**Glycocholic acid**

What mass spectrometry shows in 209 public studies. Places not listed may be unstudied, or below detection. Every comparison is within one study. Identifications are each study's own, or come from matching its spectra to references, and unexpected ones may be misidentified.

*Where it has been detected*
* blood plasma (Homo sapiens)	51 studies
* blood serum (Homo sapiens)	32 studies
* feces (Homo sapiens)	20 studies
* urine (Homo sapiens)	11 studies
* liver (Mus musculus)	10 studies
* feces (Mus musculus)	7 studies
* blood plasma (Mus musculus)	7 studies
* stool (Homo sapiens)	5 studies
* blood plasma (Rattus norvegicus)	5 studies
* feces (microbial community with Homo sapiens)	5 studies
* blood (Homo sapiens)	4 studies
* blood serum (Mus musculus)	4 studies
* feces (Acinonyx jubatus)	3 studies
* small intestine contents (Mus musculus)	3 studies
* cecal contents (Mus musculus)	3 studies
* blood serum (Rattus norvegicus)	3 studies
* liver (Rattus norvegicus)	3 studies
* skeletal muscle (Bos taurus)	2 studies
* liver (Homo sapiens)	2 studies
* cerebrospinal fluid (Homo sapiens)	2 studies
* blood plasma (Macaca mulatta)	2 studies
* duodenum (Mus musculus)	2 studies
* gallbladder (Mus musculus)	2 studies
* ileum (Mus musculus)	2 studies
* jejunum (Mus musculus)	2 studies
* beef (Bos taurus)	1 study
* blood serum (Bos taurus)	1 study
* feces (Callithrix jacchus)	1 study
* feces (Canis lupus familiaris)	1 study
* blood plasma (Capra hircus)	1 study
* milk (Capra hircus)	1 study
* blood plasma (Equus caballus)	1 study
* stool (Homo sapiens with Rattus norvegicus)	1 study
* cord blood serum (Homo sapiens)	1 study
* meconium (Homo sapiens)	1 study
* pancreas (Homo sapiens)	1 study
* scalp (Homo sapiens)	1 study
* duodenum (Homo sapiens with microbial community)	1 study
* jejunum (Homo sapiens with microbial community)	1 study
* sputum (Homo sapiens)	1 study
* pancreatic cyst fluid (Homo sapiens)	1 study
* BeWo cells (Homo sapiens)	1 study
* breast milk (Homo sapiens)	1 study
* cord blood plasma (Homo sapiens)	1 study
* colon mucosa (Homo sapiens)	1 study
* blood serum (Homo sapiens with Plasmodium falciparum)	1 study
* jejunum lumen (Homo sapiens)	1 study
* small intestine lumen (Homo sapiens)	1 study
* saliva (Homo sapiens)	1 study
* thyroid (Homo sapiens)	1 study
* A549 cells (Homo sapiens)	1 study
* clear cell renal cell carcinoma (Homo sapiens)	1 study
* kidney (Homo sapiens)	1 study
* liver (Macaca fascicularis)	1 study
* hepatic portal vein serum (Macaca fascicularis)	1 study
* lung (Macaca mulatta)	1 study
* trachea (Macaca mulatta)	1 study
* gut (Mesocricetus auratus)	1 study
* liver (Mesocricetus auratus)	1 study
* spleen (Mesocricetus auratus)	1 study
* cecal contents (Mesocricetus auratus)	1 study
* small intestine (Mus musculus)	1 study
* duodenum content (Mus musculus)	1 study
* small intestinal content (Mus musculus)	1 study
* bone marrow (Mus musculus)	1 study
* gut contents (Mus musculus)	1 study
* placenta (Mus musculus)	1 study
* kidney cortex (Mus musculus)	1 study
* cecum (Mus musculus)	1 study
* intestinal epithelial cells (Mus musculus)	1 study
* colon mucosa (Mus musculus)	1 study
* proximal small intestine contents (Mus musculus)	1 study
* mid small intestine contents (Mus musculus)	1 study
* distal small intestine contents (Mus musculus)	1 study
* feces (Plagiodontia aedium)	1 study
* gallbladder (Primates)	1 study
* feces (Rattus norvegicus)	1 study
* amniotic fluid (Rattus norvegicus)	1 study
* cecum (Rattus norvegicus)	1 study
* right ventricle (Rattus norvegicus)	1 study
* hippocampus (Rattus norvegicus)	1 study
* gastrocnemius muscle (Rattus norvegicus)	1 study
* heart (Rattus norvegicus)	1 study
* kidney (Rattus norvegicus)	1 study
* colon (Rattus norvegicus)	1 study
* lung (Rattus norvegicus)	1 study
* small intestine (Rattus norvegicus)	1 study
* brown adipose tissue (Rattus norvegicus)	1 study
* white adipose tissue (Rattus norvegicus)	1 study
* vena cava (Rattus norvegicus)	1 study
* urine (Rattus norvegicus)	1 study
* cerebral cortex (Rattus norvegicus)	1 study
* small intestine contents (microbial community with Mus musculus)	1 study
* sea spray aerosol (microbial community)	1 study
* coastal seawater (microbial community)	1 study
* feces (microbial community with Canis lupus)	1 study
* feces (microbial community with Gorilla gorilla)	1 study
* feces (microbial community with Hylobates lar)	1 study
* feces (microbial community with Mandrillus sphinx)	1 study
* feces (microbial community with Nasua nasua)	1 study
* feces (microbial community with Ovis aries)	1 study
* feces (microbial community with Pan troglodytes)	1 study
* feces (microbial community with Ursus arctos)	1 study

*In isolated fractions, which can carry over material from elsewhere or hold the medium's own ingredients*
* cultured cells, culture medium (Acutalibacter muris)	1 study
* cultured cells, culture medium (Akkermansia muciniphila)	1 study
* cultured cells, culture medium (Bacteroides caecimuris)	1 study
* cultured cells, culture medium (Blautia coccoides)	1 study
* cultured cells, culture medium (Clostridium innocuum)	1 study
* cultured cells, culture medium (Flavonifractor plautii)	1 study
* BeWo cells, culture medium (Homo sapiens)	1 study
* breast milk, skim fraction (Homo sapiens)	1 study
* breast milk, fat fraction (Homo sapiens)	1 study
* HT-29 cells, culture medium (Homo sapiens)	1 study
* Caco-2 cells, culture medium (Homo sapiens)	1 study
* cultured cells, culture medium (Limosilactobacillus reuteri)	1 study
* culture medium (Mus musculus)	1 study
* HEC-1-A cells, culture medium (Streptococcus pyogenes with Homo sapiens)	1 study
* cultured cells, culture medium (Turicimonas muris)	1 study

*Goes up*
* A-485 vs DMSO, both with doxycycline [human A549 lung cancer cells with doxycycline-inducible NRF2 shRNA and luciferase control]: 1.7x (n=4)
* Wilson disease vs healthy [blood plasma from people]: 2.5x (n=15)
* obesity without neuropathy vs lean controls [blood plasma of obese adults vs blood plasma of lean adults without neuropathy]: 1.9x (n=43)
* obese with neuropathy vs lean controls [blood plasma of obese adults vs blood plasma of lean adults without neuropathy]: 1.7x (n=43)
* day 9 (after antibiotics and bowel purge) vs baseline, on enteral nutrition diet [blood plasma of healthy adult volunteers]: 7.3x (n=10)
* intestinal Fgf15 knockout vs control, both after vertical sleeve gastrectomy [blood plasma of male intestine-specific Fgf15 knockout mice on a high-fat diet vs blood plasma of male control mice on a high-fat diet]: 10x (n=5)
* septic shock with gram-negative bloodstream infection vs ICU controls [blood plasma of adult intensive care unit patients]: 3.9x (n=21)
* 2 h after mixed meal vs fasting, first eating-schedule group [plasma of healthy adults in a crossover eating-schedule trial]: 2.4x (n=14)
* 2 h after mixed meal vs fasting, second eating-schedule group [plasma of healthy adults in a crossover eating-schedule trial]: 3.3x (n=15)
* 4 h after mixed meal vs fasting, second eating-schedule group [plasma of healthy adults in a crossover eating-schedule trial]: 2.9x (n=15)
* bacteremia without sepsis vs ambulatory controls [plasma from adult humans]: 3.7x (n=18)
* 30% caloric restriction vs ad libitum diet, SIV infected after 11 months of antiretroviral therapy [plasma of adult rhesus macaques]: 11x (n=6)
* Dp16 vs wild type, males [plasma of adult male mice]: 25x (n=5)
* high-fat diet vs control diet, in Dp16 mice [plasma of male and female mice]: 10x (n=10)
* Dp16 vs wild type, both on high-fat diet [plasma of male and female mice]: 14x (n=13)
* colorectal cancer vs healthy controls [serum of human adults]: 2.3x (n=64)
* colorectal cancer vs bowel polyps [serum of human adults]: 2.3x (n=64)
* early disseminated Lyme disease vs healthy controls [serum from people]: 2.2x (n=176)
* Plasmodium falciparum malaria vs before infection [serum of children]: 1.9x (n=99)
* RYGB surgery vs no surgery (diet-induced obesity) [blood serum of male Wistar rats]: 6.1x (n=9)
* high-fat diet (placebo water) vs chow diet [cecal contents of 129S1/SvImJ mice]: 2.9x (n=4)
* high-fat diet (placebo water) vs chow diet [cecal contents of C57BL/6J mice]: 20x (n=3)
* high-fat diet (placebo water) vs chow diet [cecal contents of 129S6/SvEvTac mice]: 50x (n=4)
* Crohn's disease vs non-IBD controls [human stool samples]: 4.9x (n=56)
* exclusive enteral nutrition diet vs omnivore diet [stool of healthy adult volunteers]: 7.1x (n=10)
* colorectal adenoma vs healthy controls [human feces]: 1.7x (n=30)
* 2% cholestyramine diet vs control diet, day 21 [feces of female C57BL/6 mice]: 6.8x (n=6)
* 2% cholestyramine diet vs control diet, day 28 [feces of female C57BL/6 mice]: 4.3x (n=6)
* 21 days vs 7 days after birth [liver of C57BL/6 mice]: 12x (n=5)
* 28 days vs 7 days after birth [liver of C57BL/6 mice]: 11x (n=5)

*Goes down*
* 270 min into clamp vs baseline, in PCOS [EDTA blood samples from adolescents]: 2.1x (n=18)
* preterm birth vs term birth [blood plasma of pregnant women]: 2.1x (n=31)
* immediately after moderate-intensity exercise vs before exercise [blood plasma of untrained adult men in the moderate-intensity exercise arm]: 2x (n=9)
* 3 h after moderate-intensity exercise vs before exercise [blood plasma of untrained adult men in the moderate-intensity exercise arm]: 3.7x (n=9)
* 3 h after sprint-interval exercise vs before exercise [blood plasma of untrained adult men in the sprint-interval exercise arm]: 2.9x (n=10)
* antibiotic cocktail vs no antibiotics, in lean rats [blood serum of male Wistar rats]: 8.9x (n=5)
* 15% frankfurter diet vs chow control [serum of female Apc Min/+ mice]: 3.6x (n=9)
* nitrite-containing frankfurter vs nitrite-free sausage diet [serum of female Apc Min/+ mice]: 5.6x (n=9)
* immediately after race walking vs before exercise [serum of male student race walkers]: 2.2x (n=19)
* vancomycin vs placebo, both on high-fat diet [cecal contents of 129S1/SvImJ mice]: 2.4x (n=4)
* vancomycin vs placebo, both on high-fat diet [cecal contents of C57BL/6J mice]: 2.9x (n=4)
* metronidazole vs placebo, both on high-fat diet [cecal contents of 129S6/SvEvTac mice]: 9.8x (n=4)
* vancomycin vs placebo, both on high-fat diet [cecal contents of 129S6/SvEvTac mice]: 13x (n=4)
* fiber-rich diet vs fiber-free diet [cecal contents of specific-pathogen-free female BALB/c mice]: 3.1x (n=4)
* Akkermansia muciniphila culture vs uninoculated medium [culture supernatant of Akkermansia muciniphila grown anaerobically in modified BHI broth vs uninoculated modified BHI broth processed like culture supernatants]: 2.6x (n=4)
* cefoperazone vs vehicle [duodenum contents of mice]: 6.2x (n=5)
* after vs before fecal microbiota transplant, recurrent C. difficile infection [human feces]: 4.3x (n=12)
* centenarians vs young adults (21-55 years) [feces of healthy adult humans]: 3.8x (n=48)
* centenarians vs elderly (85-89 years) [feces of healthy adult humans]: 2.6x (n=108)
* week 2 vs week 1 after diagnosis [stool of people with primary Clostridioides difficile infection]: 6.6x (n=46)
* week 4 vs week 1 after diagnosis [stool of people with primary Clostridioides difficile infection]: 12x (n=36)
* age 2 months vs birth [feces of infants and young children]: 19x (n=40)
* age 6 months vs birth [feces of infants and young children]: 17x (n=40)
* age 24 months vs birth [feces of infants and young children]: 16x (n=40)
* specific pathogen free microbiota vs germ-free [feces of adult male C57BL/6 mice]: 17x (n=6)
* Altered Schaedler Flora colonization vs germ-free [feces of adult C57BL/6 mice]: 1.6x (n=7)
* cefoperazone vs vehicle [ileum contents of mice]: 11x (n=5)
* Dars2 knockout vs control, both Dars2 fl/fl mice given tamoxifen [intestinal epithelial cells from the proximal small intestine of adult Dars2 fl/fl mice]: 3.6x (n=8)